**UDP-galactose**

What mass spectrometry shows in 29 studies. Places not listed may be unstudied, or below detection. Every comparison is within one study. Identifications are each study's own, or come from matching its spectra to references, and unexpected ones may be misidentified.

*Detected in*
• liver (Mus musculus); 2 studies
• edible part (Allium cepa); 1 study
• edible part (Beta vulgaris); 1 study
• L1 larva (Caenorhabditis elegans); 1 study
• MDCK cells (Canis lupus familiaris); 1 study
• edible part (Capsicum annuum); 1 study
• cultured cells (Cryptococcus neoformans); 1 study
• edible part (Daucus carota); 1 study
• edible part (Fragaria x ananassa); 1 study
• fibroblasts (Homo sapiens); 1 study
• urine (Homo sapiens); 1 study
• fallopian tube epithelial cells (Homo sapiens); 1 study
• ovarian cancer cells (Homo sapiens); 1 study
• red blood cells (Homo sapiens); 1 study
• red blood cells (Homo sapiens with Plasmodium falciparum); 1 study
• lymphoblastoid cell lines (Homo sapiens); 1 study
• iPSC-derived forebrain neurons (Homo sapiens); 1 study
• edible part (Lactuca sativa); 1 study
• edible part (Malus domestica); 1 study
• bone marrow (Mus musculus); 1 study
• brain (Mus musculus); 1 study
• hindbrain (Mus musculus); 1 study
• lung (Mus musculus); 1 study
• kidney cortex (Mus musculus); 1 study
• tumor-infiltrating neutrophils (Mus musculus); 1 study
• cultured kidney cells (Mus musculus); 1 study
• heart (Mus musculus); 1 study
• colon mucosa (Mus musculus); 1 study
• cortex (Mus musculus); 1 study
• hippocampus (Mus musculus); 1 study
• spleen (Mus musculus); 1 study
• white adipose tissue (Mus musculus); 1 study
• lung tumor-derived cell lines (Mus musculus); 1 study
• edible part (Musa acuminata); 1 study
• edible part (Ocimum basilicum); 1 study
• infected red blood cells (Plasmodium falciparum with Homo sapiens); 1 study
• edible part (Prunus persica); 1 study
• edible part (Pyrus communis); 1 study
• hippocampus (Rattus norvegicus); 1 study
• right ventricle (Rattus norvegicus); 1 study
• gastrocnemius muscle (Rattus norvegicus); 1 study
• heart (Rattus norvegicus); 1 study
• liver (Rattus norvegicus); 1 study
• white adipose tissue (Rattus norvegicus); 1 study
• edible part (Solanum lycopersicum); 1 study
• edible part (Solanum tuberosum); 1 study
• edible part (Spinacia oleracea); 1 study
• cultured cells (Toxoplasma gondii); 1 study
• cultured cells (Trypanosoma brucei brucei); 1 study
• edible part (Zea mays); 1 study

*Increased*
• liver of adult male C57BL/6 mice | daytime feeding vs night feeding, collected at ZT19 | 8.5-fold (n=3)
• liver of adult male C57BL/6 mice | daytime feeding vs night feeding, collected at ZT23 | 4.4-fold (n=3)

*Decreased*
• Cryptococcus neoformans H99 cells grown in liquid culture | 20 mM phosphate vs low phosphate, both iron-replete, 6 h | 4.4-fold (n=4)
• Cryptococcus neoformans H99 cells grown in liquid culture | 20 mM phosphate vs low phosphate, both low-iron, 6 h | 7.9-fold (n=4)
• liver of adult male C57BL/6 mice | daytime feeding vs night feeding, collected at ZT11 | 4.3-fold (n=3)